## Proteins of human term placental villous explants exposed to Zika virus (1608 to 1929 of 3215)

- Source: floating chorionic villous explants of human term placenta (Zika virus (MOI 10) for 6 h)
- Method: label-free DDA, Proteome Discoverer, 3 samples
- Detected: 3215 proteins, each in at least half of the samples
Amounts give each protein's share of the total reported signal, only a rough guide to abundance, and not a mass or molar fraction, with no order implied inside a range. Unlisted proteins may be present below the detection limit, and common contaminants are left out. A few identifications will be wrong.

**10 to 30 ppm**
ATP-binding cassette sub-family D member 1 (ABCD1) [P33897]; ATP-binding cassette sub-family E member 1 (ABCE1) [P61221]; Palmitoyl-protein thioesterase ABHD10, mitochondrial (ABHD10) [Q9NUJ1]; Putative protein-lysine deacylase ABHD14B (ABHD14B) [Q96IU4]; Phosphatidylserine lipase ABHD16A (ABHD16A) [O95870]; Alpha-adducin (ADD1) [P35611]; Adhesion G protein-coupled receptor E5 (ADGRE5) [P48960]; Adenosine kinase (ADK) [P55263]; ADP-dependent glucokinase (ADPGK) [Q9BRR6]; Aldehyde dehydrogenase family 16 member A1 (ALDH16A1) [Q8IZ83]; E3 ubiquitin-protein ligase AMFR (AMFR) [Q9UKV5]; Ankyrin-2 (ANK2) [Q01484]; Rabankyrin-5 (ANKFY1) [Q9P2R3]; Anoctamin-10 (ANO10) [Q9NW15]; AP-1 complex subunit gamma-1 (AP1G1) [O43747]; AP-1 complex subunit sigma-2 (AP1S2) [P56377]; AP-3 complex subunit beta-1 (AP3B1) [O00203]; AP-3 complex subunit mu-1 (AP3M1) [Q9Y2T2]; AP-3 complex subunit sigma-1 (AP3S1) [Q92572]; Apoptosis inhibitor 5 (API5) [Q9BZZ5]; Beta-2-glycoprotein 1 (APOH) [P02749]; Rho GTPase-activating protein 17 (ARHGAP17) [Q68EM7]; Actin-related protein 2/3 complex subunit 5-like protein (ARPC5L) [Q9BPX5]; Beta-arrestin-1 (ARRB1) [P49407]; Outer mitochondrial transmembrane helix translocase (ATAD1) [Q8NBU5]; V-type proton ATPase subunit G 1 (ATP6V1G1) [O75348].
V-type proton ATPase subunit H (ATP6V1H) [Q9UI12]; Ataxin-2-like protein (ATXN2L) [Q8WWM7]; Methylglutaconyl-CoA hydratase, mitochondrial (AUH) [Q13825]; BAG family molecular chaperone regulator 2 (BAG2) [O95816]; Large proline-rich protein BAG6 (BAG6) [P46379]; Apoptosis regulator BAX (BAX) [Q07812]; Pre-mRNA-splicing factor SPF27 (BCAS2) [O75934]; 2-oxoisovalerate dehydrogenase subunit beta, mitochondrial (BCKDHB) [P21953]; Dehydrogenase/reductase SDR family member 6 (BDH2) [Q9BUT1]; Myc box-dependent-interacting protein 1 (BIN1) [O00499]; Biliverdin reductase A (BLVRA) [P53004]; BolA-like protein 2 (BOLA2) [Q9H3K6]; Transcription factor BTF3 (BTF3) [P20290]; Complement C1q subcomponent subunit C (C1QC) [P02747]; Cell adhesion molecule 1 (CADM1) [Q9BY67]; Calcium/calmodulin-dependent protein kinase type II subunit delta (CAMK2D) [Q13557]; Chromobox protein homolog 5 (CBX5) [P45973]; T-complex protein 1 subunit zeta-2 (CCT6B) [Q92526]; CD9 antigen (CD9) [P21926]; Serine/threonine-protein kinase MRCK beta (CDC42BPB) [Q9Y5S2]; CDP-diacylglycerol--inositol 3-phosphatidyltransferase (CDIPT) [O14735]; Protein CDV3 homolog (CDV3) [Q9UKY7]; Charged multivesicular body protein 6 (CHMP6) [Q96FZ7]; Calcineurin B homologous protein 1 (CHP1) [Q99653]; Cold-inducible RNA-binding protein (CIRBP) [Q14011]; CDGSH iron-sulfur domain-containing protein 2 (CISD2) [Q8N5K1].
Putative lipid scramblase CLPTM1 (CLPTM1) [O96005]; Collectin-12 (COLEC12) [Q5KU26]; COP9 signalosome complex subunit 2 (COPS2) [P61201]; COP9 signalosome complex subunit 4 (COPS4) [Q9BT78]; Carboxypeptidase M (CPM) [P14384]; Cleavage and polyadenylation specificity factor subunit 7 (CPSF7) [Q8N684]; Crk-like protein (CRKL) [P46109]; Beta/gamma crystallin domain-containing protein 1 (CRYBG1) [Q9Y4K1]; Cold shock domain-containing protein E1 (CSDE1) [O75534]; Cullin-3 (CUL3) [Q13618]; NADPH oxidase 2 (CYBB) [P04839]; CYFIP-related Rac1 interactor B (CYRIB) [Q9NUQ9]; Lipoamide acyltransferase component of branched-chain alpha-keto acid dehydrogenase complex, mitochondrial (DBT) [P11182]; Dynactin subunit 3 (DCTN3) [O75935]; Dynactin subunit 4 (DCTN4) [Q9UJW0]; Protein DDI1 homolog 2 (DDI2) [Q5TDH0]; ATP-dependent RNA helicase DDX19A (DDX19A) [Q9NUU7]; Nucleolar RNA helicase 2 (DDX21) [Q9NR30]; ATP-dependent RNA helicase DDX42 (DDX42) [Q86XP3]; Derlin-1 (DERL1) [Q9BUN8]; DnaJ homolog subfamily B member 11 (DNAJB11) [Q9UBS4]; DnaJ homolog subfamily C member 8 (DNAJC8) [O75937]; Dipeptidyl peptidase 4 (DPP4) [P27487]; Desmocollin-2 (DSC2) [Q02487]; Deoxyuridine 5'-triphosphate nucleotidohydrolase, mitochondrial (DUT) [P33316]; Dynein light chain 2, cytoplasmic (DYNLL2) [Q96FJ2].
Enoyl-CoA delta isomerase 2 (ECI2) [O75521]; EGF-containing fibulin-like extracellular matrix protein 2 (EFEMP2) [O95967]; Epidermal growth factor-like protein 7 (EGFL7) [Q9UHF1]; Eukaryotic translation initiation factor 1A, X-chromosomal (EIF1AX) [P47813]; Eukaryotic translation initiation factor 3 subunit K (EIF3K) [Q9UBQ5]; Eukaryotic translation initiation factor 3 subunit M (EIF3M) [Q7L2H7]; ELMO domain-containing protein 2 (ELMOD2) [Q8IZ81]; ER membrane protein complex subunit 2 (EMC2) [Q15006]; Endoplasmic reticulum membrane protein complex subunit 7 (EMC7) [Q9NPA0]; Echinoderm microtubule-associated protein-like 1 (EML1) [O00423]; Uridylate-specific endoribonuclease (ENDOU) [P21128]; Endoglin (ENG) [P17813]; Ectonucleoside triphosphate diphosphohydrolase 1 (ENTPD1) [P49961]; Protein 4.2 (EPB42) [P16452]; Epidermal growth factor receptor kinase substrate 8-like protein 2 (EPS8L2) [Q9H6S3]; Endoplasmic reticulum-Golgi intermediate compartment protein 3 (ERGIC3) [Q9Y282]; Eukaryotic peptide chain release factor subunit 1 (ETF1) [P62495]; Exocyst complex component 4 (EXOC4) [Q96A65]; Exocyst complex component 7 (EXOC7) [Q9UPT5]; Exocyst complex component 8 (EXOC8) [Q8IYI6]; Protein FAM136A (FAM136A) [Q96C01]; Peptidyl-prolyl cis-trans isomerase FKBP3 (FKBP3) [Q00688]; Peptidyl-prolyl cis-trans isomerase FKBP8 (FKBP8) [Q14318]; Fibronectin type III domain-containing protein 3B (FNDC3B) [Q53EP0]; RNA-binding protein FXR1 (FXR1) [P51114]; Ras GTPase-activating protein-binding protein 2 (G3BP2) [Q9UN86].
Grancalcin (GCA) [P28676]; Glutamate--cysteine ligase regulatory subunit (GCLM) [P48507]; Glycine cleavage system H protein, mitochondrial (GCSH) [P23434]; GDP-L-fucose synthase (GFUS) [Q13630]; ARF GTPase-activating protein GIT2 (GIT2) [Q14161]; Glutaredoxin-related protein 5, mitochondrial (GLRX5) [Q86SX6]; GMP synthase [glutamine-hydrolyzing] (GMPS) [P49915]; Guanine nucleotide-binding protein G(q) subunit alpha (GNAQ) [P50148]; Golgi SNAP receptor complex member 1 (GOSR1) [O95249]; Glypican-3 (GPC3) [P51654]; Glycerol-3-phosphate dehydrogenase 1-like protein (GPD1L) [Q8N335]; Glutamate receptor-interacting protein 1 (GRIP1) [Q9Y3R0]; Guanylate cyclase soluble subunit beta-1 (GUCY1B1) [Q02153]; GDH/6PGL endoplasmic bifunctional protein (H6PD) [O95479]; Hydroxyacylglutathione hydrolase, mitochondrial (HAGH) [Q16775]; Histone deacetylase 1 (HDAC1) [Q13547]; Heme-binding protein 1 (HEBP1) [Q9NRV9]; Beta-hexosaminidase subunit alpha (HEXA) [P06865]; Hepatocyte growth factor-regulated tyrosine kinase substrate (HGS) [O14964]; HLA class I histocompatibility antigen, C alpha chain (HLA-C) [P10321]; Porphobilinogen deaminase (HMBS) [P08397]; Hydroxymethylglutaryl-CoA lyase, mitochondrial (HMGCL) [P35914]; Non-histone chromosomal protein HMG-14 (HMGN1) [P05114]; Heme oxygenase 1 (HMOX1) [P09601]; Hemopexin (HPX) [P02790]; Heat shock protein 105 kDa (HSPH1) [Q92598].
Hyccin (HYCC1) [Q9BYI3]; Indoleamine 2,3-dioxygenase 1 (IDO1) [P14902]; Cation-independent mannose-6-phosphate receptor (IGF2R) [P11717]; Immunoglobulin heavy constant mu (IGHM) [P01871]; Importin-7 (IPO7) [O95373]; Integrin alpha-IIb (ITGA2B) [P08514]; Inter-alpha-trypsin inhibitor heavy chain H5 (ITIH5) [Q86UX2]; Inositol 1,4,5-trisphosphate-gated calcium channel ITPR2 (ITPR2) [Q14571]; Lysine-specific histone demethylase 1A (KDM1A) [O60341]; 3-ketodihydrosphingosine reductase (KDSR) [Q06136]; Kinesin-like protein KIF2A (KIF2A) [O00139]; Metastasis-suppressor KiSS-1 (KISS1) [Q15726]; Kininogen-1 (KNG1) [P01042]; Importin subunit alpha-3 (KPNA4) [O00629]; Glutathione S-transferase LANCL1 (LANCL1) [O43813]; Leucine--tRNA ligase, cytoplasmic (LARS1) [Q9P2J5]; Mitochondrial proton/calcium exchanger protein (LETM1) [O95202]; Galectin-3-binding protein (LGALS3BP) [Q08380]; DNA ligase 3 (LIG3) [P49916]; Leiomodin-1 (LMOD1) [P29536]; Alpha-2-macroglobulin receptor-associated protein (LRPAP1) [P30533]; U6 snRNA-associated Sm-like protein LSm3 (LSM3) [P62310]; U6 snRNA-associated Sm-like protein LSm7 (LSM7) [Q9UK45]; Leukotriene A-4 hydrolase (LTA4H) [P09960]; Latent-transforming growth factor beta-binding protein 2 (LTBP2) [Q14767]; Melanoma-associated antigen 10 (MAGEA10) [P43363].
Protein mago nashi homolog (MAGOH) [P61326]; Mannosyl-oligosaccharide 1,2-alpha-mannosidase IB (MAN1A2) [O60476]; Microtubule-associated protein 1S (MAP1S) [Q66K74]; Methylcrotonoyl-CoA carboxylase beta chain, mitochondrial (MCCC2) [Q9HCC0]; DNA replication licensing factor MCM3 (MCM3) [P25205]; Malignant T-cell-amplified sequence 1 (MCTS1) [Q9ULC4]; Alpha-1,3-mannosyl-glycoprotein 2-beta-N-acetylglucosaminyltransferase (MGAT1) [P26572]; ER membrane protein complex subunit 5 (MMGT1) [Q8N4V1]; Methylthioribose-1-phosphate isomerase (MRI1) [Q9BV20]; ATP synthase F(0) complex subunit 8 (MT-ATP8) [P03928]; Metastasis-associated protein MTA2 (MTA2) [O94776]; Mitochondrial amidoxime reducing component 2 (MTARC2) [Q969Z3]; Monofunctional C1-tetrahydrofolate synthase, mitochondrial (MTHFD1L) [Q6UB35]; Myocardial zonula adherens protein (MYZAP) [P0CAP1]; Nascent polypeptide-associated complex subunit alpha (NACA) [Q13765]; Alpha-N-acetylgalactosaminidase (NAGA) [P17050]; N-acetyl-D-glucosamine kinase (NAGK) [Q9UJ70]; Nuclear autoantigenic sperm protein (NASP) [P49321]; NBAS subunit of NRZ tethering complex (NBAS) [A2RRP1]; NADH dehydrogenase [ubiquinone] 1 alpha subcomplex subunit 12 (NDUFA12) [Q9UI09]; NADH dehydrogenase [ubiquinone] 1 alpha subcomplex subunit 2 (NDUFA2) [O43678]; NADH dehydrogenase [ubiquinone] 1 alpha subcomplex subunit 8 (NDUFA8) [P51970]; Acyl carrier protein, mitochondrial (NDUFAB1) [O14561]; NADH dehydrogenase [ubiquinone] 1 beta subcomplex subunit 7 (NDUFB7) [P17568]; NADH dehydrogenase [ubiquinone] 1 subunit C2 (NDUFC2) [O95298]; Nuclear factor of activated T-cells, cytoplasmic 2 (NFATC2) [Q13469].
Nucleoside diphosphate kinase A (NME1) [P15531]; NSFL1 cofactor p47 (NSFL1C) [Q9UNZ2]; Nuclear ubiquitous casein and cyclin-dependent kinase substrate 1 (NUCKS1) [Q9H1E3]; Nuclear migration protein nudC (NUDC) [Q9Y266]; Protein numb homolog (NUMB) [P49757]; Nuclear pore membrane glycoprotein 210 (NUP210) [Q8TEM1]; Nuclear pore complex protein Nup214 (NUP214) [P35658]; Nucleoporin NUP35 (NUP35) [Q8NFH5]; Nucleoporin p54 (NUP54) [Q7Z3B4]; Nucleoporin p58/p45 (NUP58) [Q9BVL2]; Nuclear pore glycoprotein p62 (NUP62) [P37198]; Protein odr-4 homolog (ODR4) [Q5SWX8]; Oxysterol-binding protein 1 (OSBP) [P22059]; Prolyl 3-hydroxylase 1 (P3H1) [Q32P28]; Prolyl 4-hydroxylase subunit alpha-1 (P4HA1) [P13674]; Polyadenylate-binding protein 4-like (PABPC4L) [P0CB38]; Polyadenylate-binding protein 2 (PABPN1) [Q86U42]; PRKC apoptosis WT1 regulator protein (PAWR) [Q96IZ0]; Proliferating cell nuclear antigen (PCNA) [P12004]; Pyruvate dehydrogenase protein X component, mitochondrial (PDHX) [O00330]; PDZ and LIM domain protein 3 (PDLIM3) [Q53GG5]; Sister chromatid cohesion protein PDS5 homolog A (PDS5A) [Q29RF7]; Sister chromatid cohesion protein PDS5 homolog B (PDS5B) [Q9NTI5]; Retrotransposon-derived protein PEG10 (PEG10) [Q86TG7]; Proline-, glutamic acid- and leucine-rich protein 1 (PELP1) [Q8IZL8]; Phosphoribosylformylglycinamidine synthase (PFAS) [O15067].
Prefoldin subunit 1 (PFDN1) [O60925]; Prefoldin subunit 5 (PFDN5) [Q99471]; Phosphoacetylglucosamine mutase (PGM3) [O95394]; Peptidyl-prolyl cis-trans isomerase NIMA-interacting 1 (PIN1) [Q13526]; Procollagen-lysine,2-oxoglutarate 5-dioxygenase 1 (PLOD1) [Q02809]; Multifunctional procollagen lysine hydroxylase and glycosyltransferase LH3 (PLOD3) [O60568]; Mitochondrial-processing peptidase subunit alpha (PMPCA) [Q10713]; Mitochondrial-processing peptidase subunit beta (PMPCB) [O75439]; Podocalyxin (PODXL) [O00592]; Serum paraoxonase/arylesterase 2 (PON2) [Q15165]; Protein phosphatase 1A (PPM1A) [P35813]; RelA-associated inhibitor (PPP1R13L) [Q8WUF5]; cGMP-dependent protein kinase 1 (PRKG1) [Q13976]; Protein arginine N-methyltransferase 1 (PRMT1) [Q99873]; Pre-mRNA-processing factor 40 homolog A (PRPF40A) [O75400]; Protein PRRC1 (PRRC1) [Q96M27]; Prosaposin (PSAP) [P07602]; Proteasome subunit beta type-3 (PSMB3) [P49720]; Proteasome subunit beta type-5 (PSMB5) [P28074]; Proteasome subunit beta type-8 (PSMB8) [P28062]; 26S proteasome non-ATPase regulatory subunit 10 (PSMD10) [O75832]; 26S proteasome non-ATPase regulatory subunit 9 (PSMD9) [O00233]; Proteasome inhibitor PI31 subunit (PSMF1) [Q92530]; Phosphatidylserine synthase 1 (PTDSS1) [P48651]; Pumilio homolog 1 (PUM1) [Q14671]; Glycogen phosphorylase, brain form (PYGB) [P11216].
Glycogen phosphorylase, liver form (PYGL) [P06737]; Rab11 family-interacting protein 5 (RAB11FIP5) [Q9BXF6]; Ras-related protein Rab-3B (RAB3B) [P20337]; Ras-related protein Rab-5A (RAB5A) [P20339]; Ras-related protein Rab-8B (RAB8B) [Q92930]; Double-strand-break repair protein rad21 homolog (RAD21) [O60216]; Ras-related protein Rap-1A (RAP1A) [P62834]; RNA-binding protein 4 (RBM4) [Q9BWF3]; Reticulocalbin-2 (RCN2) [Q14257]; Rho-related GTP-binding protein RhoB (RHOB) [P62745]; Mitochondrial Rho GTPase 1 (RHOT1) [Q8IXI2]; RNA-binding protein RO60 (RO60) [P10155]; Protein XRP2 (RP2) [O75695]; Replication protein A 70 kDa DNA-binding subunit (RPA1) [P27694]; Ribose-5-phosphate isomerase (RPIA) [P49247]; Large ribosomal subunit protein eL37 (RPL37) [P61927]; Ribosomal protein eS27-like (RPS27L) [Q71UM5]; Reticulon-3 (RTN3) [O95197]; Protein S100-A16 (S100A16) [Q96FQ6]; SAP domain-containing ribonucleoprotein (SARNP) [P82979]; Serine--tRNA ligase, mitochondrial (SARS2) [Q9NP81]; U4/U6.U5 tri-snRNP-associated protein 1 (SART1) [O43290]; Spliceosome associated factor 3, U4/U6 recycling protein (SART3) [Q15020]; Secernin-1 (SCRN1) [Q12765]; Protein transport protein Sec24A (SEC24A) [O95486]; Protein transport protein Sec24B (SEC24B) [O95487].
Protein transport protein Sec24D (SEC24D) [O94855]; Protein transport protein Sec61 subunit gamma (SEC61G) [P60059]; Nucleoporin SEH1 (SEH1L) [Q96EE3]; Septin-10 (SEPTIN10) [Q9P0V9]; Signal-induced proliferation-associated protein 1 (SIPA1) [Q96FS4]; S-phase kinase-associated protein 1 (SKP1) [P63208]; Electrogenic aspartate/glutamate antiporter SLC25A12, mitochondrial (SLC25A12) [O75746]; Sulfate transporter (SLC26A2) [P50443]; Long-chain fatty acid transport protein 2 (SLC27A2) [O14975]; STE20-like serine/threonine-protein kinase (SLK) [Q9H2G2]; SAFB-like transcription modulator (SLTM) [Q9NWH9]; SWI/SNF-related matrix-associated actin-dependent regulator of chromatin subfamily D member 1 (SMARCD1) [Q96GM5]; U5 small nuclear ribonucleoprotein 40 kDa protein (SNRNP40) [Q96DI7]; U1 small nuclear ribonucleoprotein A (SNRPA) [P09012]; U2 small nuclear ribonucleoprotein A' (SNRPA1) [P09661]; Small nuclear ribonucleoprotein E (SNRPE) [P62304]; Protein SON (SON) [P18583]; SPARC (SPARC) [P09486]; Signal recognition particle 14 kDa protein (SRP14) [P37108]; Translocon-associated protein subunit gamma (SSR3) [Q9UNL2]; Stabilin-1 (STAB1) [Q9NY15]; Metalloreductase STEAP3 (STEAP3) [Q658P3]; Serine/threonine-protein kinase 10 (STK10) [O94804]; Serine/threonine-protein kinase 24 (STK24) [Q9Y6E0]; Serine/threonine-protein kinase 3 (STK3) [Q13188]; Syntaxin-11 (STX11) [O75558].
Syntaxin-4 (STX4) [Q12846]; Syntaxin-binding protein 3 (STXBP3) [O00186]; Synaptogyrin-3 (SYNGR3) [O43761]; Synaptojanin-2-binding protein (SYNJ2BP) [P57105]; TATA-binding protein-associated factor 2N (TAF15) [Q92804]; Threonine--tRNA ligase 1, cytoplasmic (TARS1) [P26639]; Transcription elongation factor A protein 1 (TCEA1) [P23193]; Treacle protein (TCOF1) [Q13428]; Transcriptional enhancer factor TEF-5 (TEAD3) [Q99594]; Thrombomodulin (THBD) [P07204]; Mitochondrial import inner membrane translocase subunit Tim10 (TIMM10) [P62072]; Mitochondrial import inner membrane translocase subunit Tim9 (TIMM9) [Q9Y5J7]; Tight junction protein 2 (TJP2) [Q9UDY2]; Transmembrane 9 superfamily member 2 (TM9SF2) [Q99805]; Transmembrane protein 120A (TMEM120A) [Q9BXJ8]; Transmembrane protein 40 (TMEM40) [Q8WWA1]; Thymosin beta-4 (TMSB4X) [P62328]; Protein O-mannosyl-transferase TMTC3 (TMTC3) [Q6ZXV5]; Mitochondrial import receptor subunit TOM22 homolog (TOMM22) [Q9NS69]; Tumor protein D54 (TPD52L2) [O43399]; Twinfilin-2 (TWF2) [Q6IBS0]; Thioredoxin domain-containing protein 12 (TXNDC12) [O95881]; Thioredoxin domain-containing protein 17 (TXNDC17) [Q9BRA2]; NEDD8-conjugating enzyme Ubc12 (UBE2M) [P61081]; Nucleolar transcription factor 1 (UBTF) [P17480]; Ubiquitin carboxyl-terminal hydrolase 39 (USP39) [Q53GS9].
Non-selective voltage-gated ion channel VDAC3 (VDAC3) [Q9Y277]; Transcription cofactor vestigial-like protein 3 (VGLL3) [A8MV65]; Vacuolar protein sorting-associated protein 4B (VPS4B) [O75351]; von Willebrand factor A domain-containing protein 1 (VWA1) [Q6PCB0]; WASH complex subunit 5 (WASHC5) [Q12768]; WD repeat-containing protein 5 (WDR5) [P61964]; Exportin-7 (XPO7) [Q9UIA9]; YTH domain-containing family protein 1 (YTHDF1) [Q9BYJ9]; BUB3-interacting and GLEBS motif-containing protein ZNF207 (ZNF207) [O43670]; Zinc finger Ran-binding domain-containing protein 2 (ZRANB2) [O95218].